## Mus musculus Coq8a, Atypical kinase COQ8A, mitochondrial

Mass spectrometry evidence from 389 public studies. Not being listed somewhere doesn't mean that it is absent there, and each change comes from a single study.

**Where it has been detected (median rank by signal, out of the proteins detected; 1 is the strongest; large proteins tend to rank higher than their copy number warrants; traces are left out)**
• brown adipose tissue: #160 of 4300 (11 studies, middle half 160 to 180)
• diaphragm: #210 of 6100 (1 study)
• left atrium: #250 of 5300 (2 studies, 230 to 260)
• soleus muscle: #180 of 2700 (9 studies, middle half 160 to 240)
• left ventricle: #240 of 4700 (6 studies, 160 to 620)
• right ventricle: #270 of 4800 (4 studies, 220 to 630)
• muscle-tendon junction: #250 of 3400 (1 study)
• adipose tissue: #350 of 6500 (1 study)
• right atrium: #330 of 5500 (2 studies, 250 to 420)
• heart infarct border zone: #240 of 2900 (1 study)
• skeletal muscle fibers: #180 of 1500 (3 studies, 110 to 770)
• heart: #270 of 3400 (38 studies, middle half 250 to 310)
• plantaris muscle: #84 of 300 (1 study)
• muscle: #290 of 3500 (3 studies, 200 to 300)
• extensor digitorum longus muscle: #300 of 3400 (2 studies, 240 to 360)
• triceps brachii muscle: #240 of 2000 (1 study)
• tibialis anterior muscle: #240 of 1900 (4 studies, 230 to 300)
• cardiomyocytes: #230 of 1600 (4 studies, 180 to 470)
• skeletal muscle: #320 of 3200 (17 studies, middle half 250 to 450)
• heart left ventricle: #310 of 2500 (8 studies, middle half 270 to 310)
• quadriceps muscle: #450 of 3100 (3 studies, 310 to 480)
• gastrocnemius muscle: #420 of 2700 (7 studies, 220 to 500)
• hepatocytes: #600 of 5300 (4 studies, 190 to 860)
• rectus femoris muscle: #490 of 2700 (1 study)
• flexor digitorum brevis muscle: #390 of 1700 (1 study)
• liver: #720 of 4500 (96 studies, middle half 570 to 900)
• Y1 cells: #640 of 3400 (1 study)
• kidney tubules: #900 of 6100 (2 studies, 860 to 930)
• tendon: #730 of 3600 (1 study)
• primary hepatocytes: #920 of 4900 (2 studies, 760 to 1100)
• dentate gyrus: #1100 of 4700 (1 study)
• C2C12 myotubes: #1200 of 5300 (2 studies, 630 to 1700)
• osteoclasts: #1000 of 3400 (1 study)
• stomach: #1700 of 7700 (3 studies, 1400 to 4700)
• kidney: #1400 of 5100 (25 studies, middle half 1100 to 1700)
• thoracic aorta: #1300 of 4400 (2 studies, 460 to 2200)
• naive CD4+ T cells: #1500 of 4500 (1 study)
• aorta: #1400 of 4000 (4 studies, 750 to 2200)
• gonadal adipose tissue: #1800 of 6400 (1 study)
• kidney cortex: #980 of 1700 (1 study)
• Purkinje cells: #1300 of 2600 (1 study)
• pancreas: #2200 of 7400 (2 studies, 1800 to 2600)
• large intestine: #2200 of 7300 (1 study)
• ovary: #2300 of 6900 (2 studies, 2100 to 2400)
• intestinal epithelial cells: #2300 of 7300 (1 study)
• spermatocytes: #2400 of 7000 (1 study)
• dorsal root ganglion: #2500 of 7900 (3 studies, 1800 to 4000)
• MIN6 cells: #2700 of 8300 (1 study)
• mini-oocytes: #2300 of 6000 (1 study)
• aortic root: #1500 of 2400 (1 study)
• gastric epithelial cells: #2000 of 4400 (1 study)
• small intestine: #2400 of 6000 (2 studies, 1400 to 3300)
• testis: #2800 of 7800 (4 studies, 2300 to 5100)
• sciatic nerve: #2600 of 6700 (2 studies, 1800 to 3500)
• intestine: #2900 of 7800 (2 studies, 2500 to 3300)
• cerebellum: #2700 of 6600 (5 studies, 2200 to 3700)
• fetal liver HSPCs: #2000 of 3800 (1 study)
• midbrain: #2400 of 5100 (1 study)
• subcutaneous adipose tissue: #2700 of 6200 (2 studies, 2200 to 3200)
• marginal zone B cells: #2400 of 4900 (1 study)
• splenic marginal zone B cells: #2400 of 4900 (1 study)
• glomerulus: #3000 of 7200 (2 studies, 1800 to 4100)
• cortex: #2900 of 6700 (1 study)
• astrocytes: #2900 of 6800 (2 studies, 2600 to 3200)
• pelvis: #2800 of 6100 (1 study)
• epididymal white adipose tissue: #2800 of 6100 (2 studies, 1700 to 4000)
• submandibular gland: #2200 of 3900 (1 study)
• subcutaneous white adipose tissue: #2900 of 6100 (3 studies, 1800 to 3000)
• back skin: #2200 of 3600 (1 study)
• hippocampus: #2800 of 5400 (22 studies, middle half 2200 to 3200)
• jejunum: #3400 of 7600 (2 studies, 3200 to 3600)
• visceral adipose tissue: #3700 of 8700 (1 study)
• thalamus: #3800 of 8800 (1 study)
• striatum: #3000 of 5700 (7 studies, 2300 to 3800)
• brain: #3100 of 6000 (22 studies, middle half 2600 to 3600)
• lung: #3400 of 7000 (7 studies, 1400 to 5300)
• B cells: #3400 of 6800 (2 studies, 3200 to 3500)
• spermatogonia: #3500 of 7300 (1 study)
• thymus: #3700 of 7900 (2 studies, 2600 to 4800)
• bone marrow: #3600 of 7600 (2 studies, 1800 to 5400)
• forearm bone: #3400 of 6400 (1 study)
• hippocampal CA pyramidal cell layer: #2600 of 3800 (1 study)
• nucleus accumbens: #3100 of 5400 (1 study)
• pancreatic islets: #3900 of 8400 (3 studies, 3700 to 5200)
• colon: #3700 of 6800 (2 studies, 2400 to 5000)
• colon epithelial cells: #3900 of 7300 (2 studies, 3100 to 4800)
• retina: #3600 of 6100 (2 studies, 2600 to 4700)
• spleen B cells: #3600 of 5900 (2 studies, 3500 to 3700)
• prefrontal cortex: #3800 of 6300 (2 studies, 3300 to 4200)
• CD4+ T cells: #4000 of 7100 (1 study)
• embryonic stem cells: #3600 of 5700 (2 studies, 2800 to 4400)
• colon epithelium (Mus musculus with Citrobacter rodentium): #3800 of 6300 (1 study)
• spleen: #4500 of 8500 (4 studies, 3800 to 6200)
• hippocampal neurons: #4300 of 7300 (2 studies, 4100 to 4600)
• hypothalamus: #4300 of 6700 (4 studies, 4100 to 4700)
• microglia: #4600 of 7400 (3 studies, 2300 to 5800)
• femur: #4300 of 6200 (1 study)
• cerebral cortex: #4600 of 7000 (4 studies, 3800 to 4600)
• CD8+ T cells: #4500 of 6700 (4 studies, 2800 to 5300)
• gonadal white adipocytes: #4900 of 7600 (1 study)
• glomeruli: #5500 of 9700 (1 study)
• hippocampal graft (Homo sapiens with Mus musculus): #5000 of 7600 (1 study)
• round spermatids: #4900 of 7000 (1 study)
• spinal cord macrophages: #5300 of 8400 (1 study)
• embryonic fibroblasts: #5500 of 8800 (1 study)
• forebrain: #5200 of 7600 (1 study)
• kidney glomerulus: #5900 of 8800 (1 study)

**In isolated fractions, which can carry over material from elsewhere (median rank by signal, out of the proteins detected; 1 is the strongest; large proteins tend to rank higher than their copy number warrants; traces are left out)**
• skeletal muscle, mitochondria: #80 of 800 (2 studies, 78 to 82)
• brown adipose tissue, mitochondria: #100 of 1100 (6 studies, 74 to 190)
• skeletal muscle, integral membranes: #130 of 1100 (1 study)
• heart, membranes: #250 of 3800 (2 studies, 170 to 340)
• brown adipocytes, mitochondria: #250 of 3200 (1 study)
• heart, mitochondria: #150 of 890 (13 studies, middle half 130 to 150)
• liver, cytoplasm: #410 of 6600 (1 study)
• skeletal muscle, soluble fraction: #280 of 3100 (1 study)
• liver, mitochondria: #240 of 2000 (7 studies, 170 to 550)
• heart left ventricle, soluble fraction: #330 of 3800 (1 study)
• gastrocnemius muscle, soluble fraction: #370 of 4300 (1 study)
• primary hepatocytes, insoluble fraction: #280 of 2200 (1 study)
• heart, decellularized extracellular matrix: #330 of 2600 (1 study)
• skeletal muscle, myofibrillar fraction: #220 of 1100 (1 study)
• liver, nuclear extract: #600 of 6500 (1 study)
• skeletal muscle, insoluble fraction: #320 of 1800 (1 study)
• kidney, mitochondria: #320 of 1600 (1 study)
• kidney tubular epithelial cells, mitochondria: #310 of 1400 (1 study)
• heart, integral membranes: #280 of 1100 (1 study)
• primary hepatocytes, culture medium: #570 of 2900 (1 study)
• hippocampus, synaptosomes: #700 of 2400 (1 study)
• liver, membranes: #1000 of 3500 (1 study)
• kidney, nuclear extract: #1600 of 7200 (1 study)

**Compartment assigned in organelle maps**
• mitochondrion: kidney, liver, tibialis anterior muscle, E14TG2a cells

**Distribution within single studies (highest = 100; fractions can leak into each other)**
• left ventricle 100, right ventricle 88, left atrium 54, right atrium 33
• liver 100, kidney 44, brain 22
• kidney 100, lung 17, spleen 4
• muscle-tendon junction 100, skeletal muscle 81, tendon 24
• liver 100, kidney 44, brain 21
• heart 100, skeletal muscle 54, liver 29, kidney 13, down to spleen 2
• sciatic nerve 100, dorsal root ganglion 58, dorsal spinal cord 54, paw skin 41

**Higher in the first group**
• primary B cells from mouse lymph nodes, activated in culture | rapamycin vs no rapamycin, both with anti-IgM + anti-CD40 + IL-4 | 3.5x (n=3)
• biceps femoris muscle of young mice | voluntary wheel running vs sedentary, male mice at ZT4 | 1.7x (n=3)
• biceps femoris muscle of young mice | voluntary wheel running vs sedentary, female mice at ZT4 | 1.7x (n=3)
• biceps femoris muscle of young mice | voluntary wheel running vs sedentary, female mice at ZT16 | 2.1x (n=3)
• mouse Hepa1-6 hepatoma cells | 6-AN/Cys@ZIF-8 (24 h) vs untreated | 1.8x (n=4)
• mini-gut organoids grown from mouse Lgr5+ intestinal stem cells in Matrigel | differentiated enterocyte-like state (Wnt inhibition with IWP-2) vs crypt-like state (Wnt stimulation with CHIR99021) | 3.5x (n=3)
• mini-gut organoids grown in Matrigel from mouse Lgr5+ intestinal stem cells | differentiated (Wnt inhibition, IWP-2) vs crypt-like (Wnt stimulation, CHIR99021) | 3.8x (n=3)
• kidney of C57BL/6J mice | 4 weeks vs 1 week of age | 5.1x (n=10)
• liver of male C57BL/6 mice | NPLC0393 vs no NPLC0393, both with CCl4 | 2x (n=3)
• liver tissue of adult male C57BL/6N mice on a chow diet | IMT vs vehicle, both on a chow diet | 1.8x (n=3)
• ultrapure mitochondria isolated from liver of adult male C57BL/6N mice on a chow diet | IMT vs vehicle, both on a chow diet | 1.5x (n=3)
• liver of C57BL/6J mice | 4 weeks vs 1 week of age | 3.2x (n=10)
• cytoplasmic fraction of livers from 3-month-old C57BL/6 mice | p62 T352A knock-in vs p62 wild type, both with hepatocyte Atg7 knockout | 1.6x
• lungs of adult female Balb/c mice | 4T1 tumor-bearing sham-irradiated vs non-tumor-bearing control | 4.3x (n=4)
• primary myoblasts isolated from mouse gastrocnemius muscle and expanded in culture | ERK inhibitor (24 h) vs DMSO | 24x (n=3)
• quadriceps muscle of young mice | voluntary wheel running vs sedentary, female mice at ZT16 | 1.7x (n=3)
• in vitro cultured undifferentiated spermatogonia from mouse testis | retinoic acid (36 h) vs untreated | 1.4x (n=3)
• subcutaneous white adipose tissue of male C57BL/6J mice | cold (5 °C) vs thermoneutral (30 °C), 3 weeks | 5.1x (n=5)

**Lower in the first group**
• primary B cells from mouse lymph nodes, activated in culture | LPS + IL-4 stimulation vs naive | 4.6x (n=3)
• primary B cells from mouse lymph nodes | activated vs naive | 3.8x (n=3)
• CD19+ B cells sorted from lymph nodes of adult C57BL/6 mice | LPS and IL-4 (24 h) vs naive | 3.7x (n=3)
• B cells purified from lymph nodes of adult C57BL/6 mice | anti-CD40 + IL-4 (40 h) vs naive | 5.3x (n=3)
• B cells purified from lymph nodes of adult C57BL/6 mice | anti-IgM (40 h) vs naive | 3x (n=3)
• B cells purified from lymph nodes of adult C57BL/6 mice | anti-IgM + anti-CD40 (40 h) vs naive | 5.6x (n=3)
• B cells purified from lymph nodes of adult C57BL/6 mice | anti-IgM + anti-CD40 + IL-4 (40 h) vs naive | 9.3x (n=3)
• B cells purified from lymph nodes of adult C57BL/6 mice | anti-IgM + IL-4 (40 h) vs naive | 5.5x (n=3)
• brain of C57BL/6J mice | 4 weeks vs 1 week of age | 3.1x (n=9)
• crude mitochondrial fraction from brown adipose tissue of adult mice | cold (6 °C) for 24 h vs thermoneutrality (30 °C) | 2.3x (n=3)
• crude mitochondrial fraction from brown adipose tissue of adult mice | cold (6 °C) for 3 days vs thermoneutrality (30 °C) | 3x (n=3)
• crude mitochondrial fraction from brown adipose tissue of adult mice | cold (6 °C) for 7 days vs thermoneutrality (30 °C) | 4.3x (n=3)
• interscapular brown adipose tissue of mice | high-fat diet vs normal chow diet | 1.5x (n=4)
• C2C12 mouse myotubes | T-cadherin siRNA vs control siRNA | 3x (n=4)
• C2C12 mouse myotubes | sorafenib vs DMSO | 11x (n=3)
• CD8+ T cells from wild-type mice | CD3/CD28 stimulation for 48 h vs not stimulated, Foxk1 knockout | 3.6x (n=4)
• EpCAM+ colonic epithelial cells sorted from distal colon of C57BL/6 mice | wild-type C. rodentium-attached cells (6 dpi) vs uninfected | 1.8x (n=3)
• EpCAM+ colonic epithelial cells sorted from distal colon of C57BL/6 mice | CRM12 C. rodentium-attached cells (6 dpi) vs uninfected | 1.3x (n=3)
• EpCAM+ colonic epithelial cells sorted from distal colon of C57BL/6 mice | C. rodentium-attached vs non-attached cells, wild-type infection at 6 dpi | 1.8x (n=3)
• EpCAM+ colonic epithelial cells sorted from distal colon of C57BL/6 mice | C. rodentium-attached vs non-attached cells, CRM12 infection at 6 dpi | 1.4x (n=3)
• gastrocnemius muscle of adult male mice | muscle-specific Taz knockout vs wild type, both on high-fat control diet | 1.7x (n=5)
• gastrocnemius muscle of adult male mice | muscle-specific Taz knockout vs wild type, both on high-fat diet with fish oil | 1.7x (n=4)
• hearts of 26-day-old Bud23 fl/fl mice | Bud23 knockout (Mck-Cre) vs Cre-negative littermate control | 4.2x (n=3)
• ultrapure mitochondria isolated from hearts of 11-week-old mice | Ssbp1 knockout vs control | 1.9x (n=5)
• ultrapure mitochondria isolated from hearts of 17-week-old mice | Ssbp1 knockout vs control | 1.7x (n=5)
• heart tissue of mice | heterozygous Chchd10 mutant knock-in vs wild type | 3.1x (n=4)
• heart of young mice | cardiac-specific Cox10 knockout vs wild type | 1.6x (n=5)
• Percoll-purified mitochondria from hearts of mice | Tfam knockout vs control | 1.6x (n=2)
• Percoll-purified mitochondria from hearts of mice | Mterf4 knockout vs control | 1.8x (n=4)
• Percoll-purified mitochondria from hearts of mice | Lrpprc knockout vs control | 3.4x (n=3)
• Percoll-purified mitochondria from hearts of mice | Lrpprc knockout vs control at 7 weeks of age | 2.5x (n=4)
• heart tissue of mice | Barth syndrome model vs wild type, both given solvent | 6.1x (n=3)
• hearts of mice | AAV wild-type Rbm20 vs PBS, in wild-type mice | 1.6x (n=4)
• hearts of mice | Rbm20-R636Q homozygous (DCM) vs wild type, both given PBS | 1.3x (n=4)
• heart of mice fed regular chow or nicotinamide riboside chow | Taz knockout vs wild type, both on regular chow | 3.5x (n=6)
• intestinal epithelial cells isolated from the colon of mice | wild-type Citrobacter rodentium infection vs uninfected | 1.5x (n=2)
• kidney of adult mice | unilateral ureteral obstruction vs sham operation | quantified only in Sham (n=5)
• kidney of adult male C57BL/6 mice | sepsis-associated acute kidney injury vs sepsis without kidney injury, both 24 h after LPS | 1.7x (n=6)
• kidney of male mice | ischemia-reperfusion injury vs sham, both on control diet | 1.7x (n=3)
• kidney of mice with hepatocyte-specific Uox deletion and control mice | liver-specific Uox knockout vs control | 1.7x (n=6)
• mitochondria isolated from liver of adult C3H/HeJ mice | DEN-induced tumor vs saline-treated liver | 1.6x (n=8)
• mitochondria isolated from liver of adult C3H/HeJ mice | DEN-induced tumor vs nontumor tissue of DEN-treated mice | 1.9x (n=9)
• liver of C57BL/6N-background mice | Apc/Smad4 intestinal cancer cachexia vs wild-type littermates, females | 1.8x (n=2)
• liver of C57BL/6N-background mice | Apc/Smad4 intestinal cancer cachexia vs wild-type littermates, males | 1.8x (n=2)
• liver of BALB/c nude mice | SEKI melanoma xenograft cachexia vs tumour-free controls, females | 1.9x (n=2)
• liver of BALB/c nude mice | SEKI melanoma xenograft cachexia vs tumour-free controls, males | 1.5x (n=2)
• liver of mice | CDAHFD vs regular chow | 2.1x (n=6)
• liver of male C57BL/6 mice | CCl4 vs olive oil control | 1.7x (n=3)
• liver of mice | Suox knockout vs wild type | 2.9x (n=5)
• cytoplasmic fraction of livers from 3-month-old C57BL/6 mice | hepatocyte-specific Atg7 knockout vs control | 2.2x
• cytoplasmic fraction of livers from 3-month-old C57BL/6 mice | hepatocyte Atg7 knockout with p62 S351A vs control | 1.9x
• liver of adult male CD2F1 mice | C26 tumour-bearing cachexia vs PBS control, both vehicle-treated | 2.3x (n=4)
• liver of mice | partial hepatectomy vs control | 1.6x (n=7)
• oocytes isolated from mouse ovaries | postnatal day 5 vs day 2 | 2.4x (n=6)
• pancreatic islets of female mice | beta-cell Vps41 knockout vs floxed control | 1.5x (n=3)
• primary hepatocytes isolated from liver of adult male C57BL/6NTac mice and 2D-cultured vs liver of adult male C57BL/6NTac mice | 24 h 2D culture of primary hepatocytes vs whole liver | 6x (n=8)
• right ventricle of mice | Pkp2 conditional knockout vs control | 1.8x (n=5)
• tibialis anterior skeletal muscle of adult mice | p300/CBP double knockout (day 5) vs wild type | 1.4x (n=3)
• sorted male germ cells from mouse testis | early pachytene vs zygotene spermatocytes | 1.6x (n=3)
• sorted male germ cells from mouse testis | early diplotene vs late pachytene spermatocytes | 1.7x (n=3)
• subcutaneous white adipose tissue of adult male C57BL/6 mice | high-fat diet vs control diet | 2x (n=6)
• testes of adult mice | Mov10l1 conditional knockout vs littermate control | 1.5x (n=5)

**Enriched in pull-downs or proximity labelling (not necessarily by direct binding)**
• streptavidin pull-downs of mitochondrial proximity-labeled proteins from dissociated kidney cells of healthy C57BL/6 mice | photocatalyst CAT-S labeling vs no-catalyst control | 2.2x (n=3)
• chromatin immunoprecipitates from formaldehyde-crosslinked lung of C57BL/6N mice | BMAL1 pull-down vs IgG control, ZT7 | 2.4x (n=3)
• chromatin immunoprecipitates from formaldehyde-crosslinked lung of C57BL/6N mice | CLOCK pull-down vs IgG control, ZT7 | 4x (n=3)

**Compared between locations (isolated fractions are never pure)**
• Mus musculus mitochondria | heart vs skeletal muscle mitochondria, fed | 2.4x lower (n=5)
• Mus musculus | villi vs crypts, both pair-fed | 1.7x lower (n=7)
• Mus musculus | kidney vs brain | 2x higher (n=2)
• Mus musculus | kidney vs brain | 2.1x higher (n=2)
• Mus musculus nuclear extract | kidney vs liver, ZT4 | 3.9x lower (n=3)
• Mus musculus nuclear extract | kidney vs liver, ZT7 | 3.4x lower (n=3)
• Mus musculus nuclear extract | kidney vs liver, ZT10 | 4.7x lower (n=3)
• heart tissue of mice | left atrium vs left ventricle | 1.8x lower (n=3)
• Mus musculus | liver vs brain | 4.6x higher (n=2)
• Mus musculus liver | pericentric heterochromatin vs whole nuclei, liver | quantified only in liver nuclei (n=3)
• Mus musculus | liver vs brain | 4.7x higher (n=2)
• Mus musculus | lung vs kidney | 6.7x lower (n=3)
• Mus musculus nuclear extract | lung vs liver, ZT7 | 39x lower (n=3)
• Mus musculus nuclear extract | lung vs liver, ZT10 | 38x lower (n=3)
• heart tissue of mice | right atrium vs right ventricle | 2.7x lower (n=3)
• myosin-heavy-chain-immunolabeled, laser-microdissected skeletal muscle fibers from soleus and tibialis anterior of wild-type mice | type IIb vs type I fibers | 1.6x lower (n=15)
• myosin-heavy-chain-immunolabeled, laser-microdissected skeletal muscle fibers from soleus and tibialis anterior of wild-type mice | type IIx vs type IIb fibers | 1.6x higher (n=13)
• soleus muscle of mice, dissected into parts | tendon vs central muscle | 3.3x lower (n=4)
• soleus muscle of mice, dissected into parts | tendon vs muscle-tendon junction | 4.2x lower (n=4)